Protein content of a Pseudomonas putida KT2440 CRISPRi control strain (rows 1–316 of 1896)

Whole-cell proteins were measured in cultures of Pseudomonas putida KT2440, a soil bacterium engineered here to make isoprenol, a precursor of an aviation fuel blendstock. This is the control strain in a CRISPR interference (CRISPRi) screen. In that screen, a nuclease-dead Cas9 guided by RNA blocks transcription of chosen target genes.

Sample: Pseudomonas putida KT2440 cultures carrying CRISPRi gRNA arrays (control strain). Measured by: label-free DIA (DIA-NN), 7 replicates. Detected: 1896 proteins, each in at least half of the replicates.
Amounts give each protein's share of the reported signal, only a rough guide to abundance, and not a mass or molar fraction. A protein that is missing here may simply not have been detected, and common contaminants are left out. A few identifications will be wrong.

1. Elongation factor Tu-B (tufB/tufA) [49000 ppm]
2. Chaperonin GroEL (groEL) [28000 ppm]
3. Chaperone protein DnaK (dnaK) [18000 ppm]
4. Elongation factor G 1 (fusA) [13000 ppm]
5. Succinate--CoA ligase [ADP-forming] subunit beta (sucC) [12000 ppm]
6. 30S ribosomal protein S1 (rpsA) [11000 ppm]
7. ATP synthase subunit beta (atpD) [10000 ppm]
8. Large ribosomal subunit protein uL1 (rplA) [9900 ppm]
9. Isocitrate dehydrogenase, NADP-dependent, monomeric-type (PP_4012) [9800 ppm]
10. Pyruvate dehydrogenase E1 component (aceE) [8700 ppm]
11. Large ribosomal subunit protein uL5 (rplE) [8500 ppm]
12. DNA-directed RNA polymerase subunit beta (rpoB) [8300 ppm]
13. Succinyl-CoA ligase (sucD) [8300 ppm]
14. Elongation factor Ts (tsf) [8300 ppm]
15. DNA-directed RNA polymerase subunit beta' (rpoC) [8200 ppm]
16. Aconitate hydratase B (acnB) [8200 ppm]
17. Large ribosomal subunit protein bL12 (rplL) [8100 ppm]
18. ATP synthase subunit alpha (atpA) [7900 ppm]
19. Ketol-acid reductoisomerase (NADP(+)) (ilvC) [7400 ppm]
20. Polyribonucleotide nucleotidyltransferase (pnp) [7100 ppm]
21. Chaperone protein HtpG (htpG) [6700 ppm]
22. Large ribosomal subunit protein uL2 (rplB) [6500 ppm]
23. Glutamine synthetase (glnA) [6200 ppm]
24. Small ribosomal subunit protein uS7 (rpsG) [5900 ppm]
25. Outer membrane protein OprF (oprF) [5800 ppm]
26. Dihydrolipoyllysine-residue succinyltransferase component of 2-oxoglutarate dehydrogenase complex (kgdB) [5500 ppm]
27. 2-oxoglutarate dehydrogenase, E1 component (kgdA) [5100 ppm]
28. Large ribosomal subunit protein uL10 (rplJ) [5100 ppm]
29. Small ribosomal subunit protein uS4 (rpsD) [5000 ppm]
30. Dihydrolipoyl dehydrogenase (lpdG) [5000 ppm]
31. DNA-directed RNA polymerase subunit alpha (rpoA) [4900 ppm]
32. Antioxidant, AhpC/Tsa family (PP_1084) [4900 ppm]
33. Trigger factor (tig) [4800 ppm]
34. Large ribosomal subunit protein uL16 (rplP) [4700 ppm]
35. Small ribosomal subunit protein uS17 (rpsQ) [4500 ppm]
36. Large ribosomal subunit protein uL6 (rplF) [4500 ppm]
37. Small ribosomal subunit protein uS2 (rpsB) [4400 ppm]
38. Large ribosomal subunit protein uL3 (rplC) [4300 ppm]
39. Small ribosomal subunit protein uS9 (rpsI) [4300 ppm]
40. Small ribosomal subunit protein uS10 (rpsJ) [4200 ppm]
41. Malic enzyme (maeB) [4200 ppm]
42. Small ribosomal subunit protein uS3 (rpsC) [4100 ppm]
43. DNA-binding protein HU-beta (hupB) [4000 ppm]
44. Large ribosomal subunit protein uL4 (rplD) [4000 ppm]
45. Small ribosomal subunit protein uS5 (rpsE) [3900 ppm]
46. Co-chaperonin GroES (groES) [3900 ppm]
47. Glyceraldehyde-3-phosphate dehydrogenase, putative (PP_3443) [3800 ppm]
48. Protein kinase (PP_0397) [3800 ppm]
49. Large ribosomal subunit protein bL25 (rplY) [3800 ppm]
50. Small ribosomal subunit protein uS8 (rpsH) [3800 ppm]
51. Large ribosomal subunit protein uL15 (rplO) [3700 ppm]
52. Chaperone protein ClpB (clpB) [3700 ppm]
53. Translation initiation factor IF-2 (infB) [3600 ppm]
54. Flagellin (fliC) [3500 ppm]
55. Porin D (oprD) [3400 ppm]
56. Acetyltransferase component of pyruvate dehydrogenase complex (aceF) [3400 ppm]
57. GTP-binding protein TypA/BipA (PP_5044) [3300 ppm]
58. 2-isopropylmalate synthase (leuA) [3300 ppm]
59. Small ribosomal subunit protein bS6 (rpsF) [3300 ppm]
60. Large ribosomal subunit protein uL18 (rplR) [3200 ppm]
61. Transcriptional regulator MvaT, P16 subunit (PP_1366) [3200 ppm]
62. Argininosuccinate synthase (argG) [3200 ppm]
63. Succinate dehydrogenase flavoprotein subunit (sdhA) [3200 ppm]
64. Cold shock protein CspA (cspA-2) [3200 ppm]
65. Large ribosomal subunit protein bL19 (rplS) [3100 ppm]
66. Small ribosomal subunit protein bS16 (rpsP) [3100 ppm]
67. Glyceraldehyde-3-phosphate dehydrogenase (gap-2) [3100 ppm]
68. Large ribosomal subunit protein bL21 (rplU) [3100 ppm]
69. 6-phosphogluconate dehydratase (edd) [3100 ppm]
70. Elongation factor P (efp) [3100 ppm]
71. Phosphoribosylformylglycinamidine synthase (purL) [3100 ppm]
72. Sulfate adenylyltransferase subunit 1 (cysNC) [3000 ppm]
73. Phosphoenolpyruvate synthase (ppsA) [2900 ppm]
74. Nucleoside diphosphate kinase (ndk) [2900 ppm]
75. Sugar ABC transporter, periplasmic sugar-binding protein (PP_1015) [2800 ppm]
76. Large ribosomal subunit protein bL9 (rplI) [2800 ppm]
77. Carbamoyl phosphate synthase large chain (carB) [2800 ppm]
78. Aspartate--tRNA(Asp/Asn) ligase (aspS) [2800 ppm]
79. 2-dehydro-3-deoxyphosphogluconate aldolase/4-hydroxy-2-oxoglutarate aldolase (eda) [2800 ppm]
80. Glutamate synthase, large subunit (gltB) [2700 ppm]
81. Large ribosomal subunit protein uL24 (rplX) [2600 ppm]
82. Small ribosomal subunit protein uS13 (rpsM) [2600 ppm]
83. Large ribosomal subunit protein uL13 (rplM) [2600 ppm]
84. Large ribosomal subunit protein uL14 (rplN) [2600 ppm]
85. Glucose-6-phosphate 1-dehydrogenase (zwf-1) [2600 ppm]
86. Adenylosuccinate synthetase (purA) [2500 ppm]
87. Arginine deiminase (arcA) [2500 ppm]
88. Small ribosomal subunit protein uS12 (rpsL) [2500 ppm]
89. Transcription termination factor Rho (rho) [2500 ppm]
90. Small ribosomal subunit protein uS11 (rpsK) [2500 ppm]
91. Citrate synthase (gltA) [2400 ppm]
92. ATP-dependent RNA helicase DeaD (deaD) [2400 ppm]
93. Ferroxidase (bfr) [2400 ppm]
94. ATP-dependent protease ATPase subunit HslU (hslU) [2400 ppm]
95. Cold-shock domain family protein (PP_1099) [2300 ppm]
96. Pyruvate kinase (pykA) [2300 ppm]
97. Sulphite reductase hemoprotein, beta subunit (cysI) [2300 ppm]
98. Alanine--tRNA ligase (alaS) [2300 ppm]
99. Large ribosomal subunit protein uL11 (rplK) [2300 ppm]
100. Lysine--tRNA ligase (lysS) [2200 ppm]
101. Ribonuclease E (rne) [2200 ppm]
102. Transcription termination/antitermination protein NusA (nusA) [2200 ppm]
103. Aspartate kinase (PP_4473) [2100 ppm]
104. Succinate dehydrogenase, iron-sulfur protein (sdhB) [2100 ppm]
105. Fumarate hydratase, class I (PP_0897) [2100 ppm]
106. Large ribosomal subunit protein bL20 (rplT) [2100 ppm]
107. Small ribosomal subunit protein bS18 (rpsR) [2100 ppm]
108. Serine hydroxymethyltransferase 2 (glyA2) [2100 ppm]
109. Protein translocase subunit SecA (secA) [2100 ppm]
110. NADH-quinone oxidoreductase subunit G (nuoG) [2100 ppm]
111. Small ribosomal subunit protein uS14 (rpsN) [2000 ppm]
112. Acetolactate synthase (ilvB) [2000 ppm]
113. Leucine--tRNA ligase (leuS) [2000 ppm]
114. Quinoprotein alcohol dehydrogenase PedE (pedE) [2000 ppm]
115. Valine--tRNA ligase (valS) [2000 ppm]
116. ATP-dependent Clp protease ATP-binding subunit ClpX (clpX) [2000 ppm]
117. Large ribosomal subunit protein uL22 (rplV) [2000 ppm]
118. D-3-phosphoglycerate dehydrogenase (serA) [2000 ppm]
119. Acetyl-coenzyme A synthetase 1 (acsA1) [1900 ppm]
120. Fructose-1,6-bisphosphate aldolase (fda) [1900 ppm]
121. Porin B (oprB-1) [1900 ppm]
122. General amino acid ABC transporter, periplasmic binding protein (aapJ) [1900 ppm]
123. GMP synthase [glutamine-hydrolyzing] (guaA) [1900 ppm]
124. Large ribosomal subunit protein bL17 (rplQ) [1800 ppm]
125. CTP synthase (pyrG) [1800 ppm]
126. Dihydroxy-acid dehydratase (ilvD) [1800 ppm]
127. Oxaloacetate decarboxylase, alpha subunit (oadA) [1800 ppm]
128. 6-phosphogluconolactonase (pgl) [1800 ppm]
129. Transketolase (tktA) [1800 ppm]
130. Outer membrane lipoprotein OprI (oprI) [1800 ppm]
131. 3-isopropylmalate dehydrogenase (leuB) [1800 ppm]
132. 2-ketogluconate 6-phosphate reductase (kguD) [1800 ppm]
133. Lon protease (lon-2) [1800 ppm]
134. Glyceraldehyde-3-phosphate dehydrogenase (gap-1) [1800 ppm]
135. Superoxide dismutase [Fe] (sodB) [1800 ppm]
136. Protein GrpE (grpE) [1700 ppm]
137. Small ribosomal subunit protein uS19 (rpsS) [1700 ppm]
138. Isoleucine--tRNA ligase (ileS) [1700 ppm]
139. Large ribosomal subunit protein uL23 (rplW) [1700 ppm]
140. Outer membrane protein OprE3 (oprQ) [1700 ppm]
141. Adenylosuccinate lyase (purB) [1600 ppm]
142. Electron transfer flavoprotein, beta subunit (PP_4202) [1600 ppm]
143. Tryptophan synthase beta chain (trpB) [1600 ppm]
144. Large ribosomal subunit protein uL29 (rpmC) [1600 ppm]
145. Small ribosomal subunit protein bS21 (rpsU) [1600 ppm]
146. Large ribosomal subunit protein bL28 (rpmB) [1600 ppm]
147. GDP-mannose 4,6-dehydratase (gmd) [1500 ppm]
148. Enolase (eno) [1500 ppm]
149. Translation initiation factor IF-3 (infC) [1500 ppm]
150. Acetyl-CoA carboxylase, biotin carboxylase (accC-2) [1500 ppm]
151. Heat-shock protein IbpA (ibpA) [1500 ppm]
152. Inorganic pyrophosphatase (ppa) [1500 ppm]
153. Small ribosomal subunit protein bS20 (rpsT) [1500 ppm]
154. Glycine--tRNA ligase beta subunit (glyS) [1500 ppm]
155. Saccharopine dehydrogenase (PP_2928) [1500 ppm]
156. Acyl carrier protein (acpP) [1500 ppm]
157. Branched-chain-amino-acid aminotransferase (ilvE) [1500 ppm]
158. ATP synthase subunit b (atpF) [1400 ppm]
159. Probable cytosol aminopeptidase (pepA) [1400 ppm]
160. 3-isopropylmalate dehydratase large subunit (leuC) [1400 ppm]
161. Aromatic-amino-acid aminotransferase (tyrB-1) [1400 ppm]
162. Porin E (oprE) [1400 ppm]
163. Outer membrane protein H1 (oprH) [1400 ppm]
164. Sugar ABC transporter, ATP-binding subunit (PP_1018) [1400 ppm]
165. Methylmalonate semialdehyde dehydrogenase (mmsA-2) [1400 ppm]
166. NADH-quinone oxidoreductase subunit C/D (nuoC) [1400 ppm]
167. Aldehyde dehydrogenase family protein (PP_2680) [1400 ppm]
168. ABC transporter, ATP-binding protein (PP_0674) [1400 ppm]
169. Peptidyl-prolyl cis-trans isomerase (ppiB) [1400 ppm]
170. Proline--tRNA ligase (proS) [1400 ppm]
171. Rod shape-determining protein MreB (mreB) [1300 ppm]
172. Arginine--tRNA ligase (argS) [1300 ppm]
173. Electron transfer flavoprotein, alpha subunit (PP_4201) [1300 ppm]
174. Ribose-phosphate pyrophosphokinase (prs) [1300 ppm]
175. Elongation factor G 2 (fusB/fusA) [1300 ppm]
176. Aminotransferase, class I (PP_0817) [1300 ppm]
177. 3-isopropylmalate dehydratase small subunit (leuD) [1300 ppm]
178. Ornithine carbamoyltransferase, catabolic (arcB) [1300 ppm]
179. 4-hydroxy-tetrahydrodipicolinate reductase (dapB) [1300 ppm]
180. Inosine-5'-monophosphate dehydrogenase (guaB) [1300 ppm]
181. Threonine--tRNA ligase (thrS) [1200 ppm]
182. Ribonucleoside-diphosphate reductase (nrdA) [1200 ppm]
183. NAD-specific glutamate dehydrogenase (PP_2080) [1200 ppm]
184. Threonine synthase (thrC) [1200 ppm]
185. Type VI secretion system effector, Hcp1 family (PP_3089) [1200 ppm]
186. Enoyl-[acyl-carrier-protein] reductase [NADH] (fabV) [1200 ppm]
187. Anthranilate synthase, component I (trpE) [1200 ppm]
188. Putrescine ABC transporter, periplasmic putrescine-binding protein (potF-2) [1200 ppm]
189. RNA-binding protein Hfq (hfq) [1200 ppm]
190. Amino acid ABC transporter, periplasmic amino acid-binding protein (PP_1071) [1200 ppm]
191. Peptidoglycan-associated lipoprotein (pal) [1200 ppm]
192. ATP synthase gamma chain (atpG) [1200 ppm]
193. Phenylalanine--tRNA ligase beta subunit (pheT) [1100 ppm]
194. RNA polymerase sigma factor RpoD (rpoD) [1100 ppm]
195. DNA gyrase subunit A (gyrA) [1100 ppm]
196. Ribosome-recycling factor (frr) [1100 ppm]
197. Oligopeptidase A (prlC) [1100 ppm]
198. Amidophosphoribosyltransferase (purF) [1100 ppm]
199. Large ribosomal subunit protein bL27 (rpmA) [1100 ppm]
200. Bifunctional purine biosynthesis protein PurH (purH) [1100 ppm]
201. UDP-3-O-acyl-N-acetylglucosamine deacetylase (lpxC) [1100 ppm]
202. Methionine--tRNA ligase (metG) [1100 ppm]
203. Epimerase KguE, putative (PP_3379) [1100 ppm]
204. 3-oxoacyl-(Acyl-carrier-protein) reductase (fabG) [1000 ppm]
205. Protein RecA (recA) [1000 ppm]
206. Fructose-1,6-bisphosphatase class 1 (fbp) [1000 ppm]
207. Ribonuclease R (vacB) [1000 ppm]
208. Cold-shock domain family protein (PP_0985) [1000 ppm]
209. Tail-specific protease prc (prc) [1000 ppm]
210. Peptidylprolyl isomerase (PP_2304) [1000 ppm]
211. Probable malate:quinone oxidoreductase 1 (mqo1) [1000 ppm]
212. Dihydroorotase (pyrC) [1000 ppm]
213. UDP-N-acetylglucosamine 1-carboxyvinyltransferase (murA) [1000 ppm]
214. Argininosuccinate lyase (argH) [1000 ppm]
215. Adenylate kinase (adk) [990 ppm]
216. Thioredoxin (trx-2) [980 ppm]
217. Tryptophan synthase alpha chain (trpA) [970 ppm]
218. Glutarate-semialdehyde dehydrogenase (davD) [970 ppm]
219. 2,3,4,5-tetrahydropyridine-2,6-dicarboxylate N-succinyltransferase (dapD) [970 ppm]
220. Chaperone protein DnaJ (dnaJ) [950 ppm]
221. Aromatic-amino-acid aminotransferase (tyrB-2) [950 ppm]
222. Cell division protein ftsA (ftsA) [950 ppm]
223. DNA-binding stress protein, putative (PP_1210) [940 ppm]
224. Histidine--tRNA ligase (hisS) [940 ppm]
225. ATP-dependent protease, putative (PP_0680) [940 ppm]
226. Branched-chain amino acid ABC transporter, periplasmic amino acid-binding protein (PP_4867) [940 ppm]
227. Beta sliding clamp (dnaN) [940 ppm]
228. Acetolactate synthase, small subunit (ilvN) [930 ppm]
229. Alcohol dehydrogenase, zinc-containing (PP_3839) [930 ppm]
230. Isocitrate dehydrogenase (icd) [930 ppm]
231. Acetylornithine aminotransferase (argD) [920 ppm]
232. Indole-3-glycerol phosphate synthase (trpC) [920 ppm]
233. ATP-dependent RNA helicase RhlE (rhlE) [900 ppm]
234. Large ribosomal subunit protein bL32 (rpmF) [890 ppm]
235. Histidinol dehydrogenase (hisD) [890 ppm]
236. Aminopeptidase N (pepN) [880 ppm]
237. Two-component response regulator NtrC (ntrC) [880 ppm]
238. ATP-dependent RNA helicase, DEAD box family (PP_4532) [880 ppm]
239. NH(3)-dependent NAD(+) synthetase (nadE) [870 ppm]
240. Acetyl-CoA carboxylase, biotin carboxylase (accC-1) [860 ppm]
241. Isocitrate lyase (aceA) [860 ppm]
242. Carbonic anhydrase (cynT) [860 ppm]
243. Phosphoribosylaminoimidazole-succinocarboxamide synthase (purC) [860 ppm]
244. Outer membrane protein assembly factor BamB (bamB) [850 ppm]
245. LPS-assembly lipoprotein LptE (lptE) [850 ppm]
246. 6,7-dimethyl-8-ribityllumazine synthase (ribH) [850 ppm]
247. Tol-Pal system protein TolB (tolB) [840 ppm]
248. Cysteine desulfurase IscS (iscS) [840 ppm]
249. DNA-binding protein HU, form N (hupN) [840 ppm]
250. Phosphoglycerate kinase (pgk) [830 ppm]
251. Gluconokinase (gnuK) [820 ppm]
252. ATP-dependent Clp protease, ATP-binding subunit ClpA (clpA) [820 ppm]
253. 5-aminovalerate aminotransferase DavT (davT) [810 ppm]
254. Lipoprotein, putative (PP_1238) [810 ppm]
255. dTDP-glucose 4,6-dehydratase (rmlB) [810 ppm]
256. PhoH family protein (PP_1291) [800 ppm]
257. DNA gyrase subunit B (gyrB) [800 ppm]
258. Lipoprotein, putative (PP_1325) [790 ppm]
259. D-alanyl-D-alanine carboxypeptidase (dacA) [790 ppm]
260. Xenobiotic reductase, putative (PP_1478) [790 ppm]
261. GTP pyrophosphokinase (relA) [790 ppm]
262. Transcriptional regulator Fur (fur) [790 ppm]
263. Protein-export protein SecB (secB) [790 ppm]
264. Glutaminase-asparaginase (ansB) [780 ppm]
265. Protein HflC (hflC) [780 ppm]
266. Lon protease (lon-1) [780 ppm]
267. 2-ketogluconate kinase (kguK) [780 ppm]
268. Ferredoxin--NADP reductase (fpr) [770 ppm]
269. 4-hydroxy-tetrahydrodipicolinate synthase (dapA) [770 ppm]
270. Aminoglycoside phosphotransferase domain-containing protein (PP_4684) [770 ppm]
271. Small ribosomal subunit protein uS15 (rpsO) [770 ppm]
272. Transcriptional regulator MvaT, P16 subunit, putative (PP_2947) [770 ppm]
273. Outer membrane protein OmpH (ompH) [760 ppm]
274. Decarboxylase family protein (PP_3662) [760 ppm]
275. Extragenic suppressor protein SuhB (suhB) [750 ppm]
276. Aspartate-semialdehyde dehydrogenase (asd) [750 ppm]
277. S-adenosylmethionine synthase (metK) [740 ppm]
278. 1-(5-phosphoribosyl)-5-[(5-phosphoribosylamino)methylideneamino] imidazole-4-carboxamide isomerase (hisA) [740 ppm]
279. Protein translocase subunit SecD (secD) [740 ppm]
280. PmbA protein (pmbA) [730 ppm]
281. Phosphoribosylformylglycinamidine cyclo-ligase (purM) [730 ppm]
282. RNA polymerase-associated protein RapA (rapA) [730 ppm]
283. Soluble pyridine nucleotide transhydrogenase (sthA) [730 ppm]
284. Alpha-1,4 glucan phosphorylase (glgP) [720 ppm]
285. 3-hydroxyisobutyrate dehydrogenase (mmsB) [710 ppm]
286. Glycosyl transferase, putative (PP_1786) [710 ppm]
287. Endoribonuclease (PP_5303) [710 ppm]
288. Serine--tRNA ligase (serS) [710 ppm]
289. NADH dehydrogenase I, F subunit (nuoF) [710 ppm]
290. Peptidyl-prolyl cis-trans isomerase (fklB-2) [710 ppm]
291. Outer membrane protein assembly factor BamA (bamA) [700 ppm]
292. Glutamate--tRNA ligase (gltX) [700 ppm]
293. Chaperone SurA (surA) [700 ppm]
294. 3-phosphoshikimate 1-carboxyvinyltransferase (PP_1770) [700 ppm]
295. Carbamoyl phosphate synthase small chain (carA) [690 ppm]
296. 3-oxoacyl-(Acyl-carrier-protein) synthase I (fabB) [690 ppm]
297. Glutamine--tRNA ligase (glnS) [690 ppm]
298. Flagellar brake protein YcgR (ycgR) [690 ppm]
299. Sulfate adenylyltransferase subunit 2 (cysD) [690 ppm]
300. Transcription termination/antitermination protein NusG (nusG) [680 ppm]
301. Probable thiol peroxidase (tpx) [680 ppm]
302. Cell division protein ZipA (zipA) [680 ppm]
303. Glycine--tRNA ligase alpha subunit (glyQ) [680 ppm]
304. Glucose-6-phosphate isomerase 2 (pgi2/pgi1) [680 ppm]
305. HflK protein (hflK) [680 ppm]
306. Electron transfer flavoprotein-ubiquinone oxidoreductase, putative (PP_4203) [680 ppm]
307. Tryptophan--tRNA ligase (trpS) [670 ppm]
308. Purine-binding chemotaxis protein CheW (cheW) [670 ppm]
309. Phosphoserine phosphatase (serB) [670 ppm]
310. GGDEF domain protein (PP_0129) [650 ppm]
311. Phosphomethylpyrimidine synthase (thiC) [650 ppm]
312. ATP phosphoribosyltransferase regulatory subunit (hisZ) [650 ppm]
313. Phosphopantetheine adenylyltransferase (coaD) [650 ppm]
314. Aspartate carbamoyltransferase catalytic subunit (pyrB) [640 ppm]
315. Cysteine synthase (cysK) [640 ppm]
316. GTPase Obg (obg) [640 ppm]

Translation elongation factors Tu and G, the chaperones GroEL and DnaK, and many ribosomal proteins lead the list, as expected for actively growing bacteria. Tricarboxylic acid cycle enzymes also rank high, including succinyl-CoA synthetase, the 2-oxoglutarate dehydrogenase components, aconitase B and NADP-dependent isocitrate dehydrogenase. This fits the aerobic, respiratory metabolism of this pseudomonad. Values are each protein's share of the total measured signal, not absolute amounts.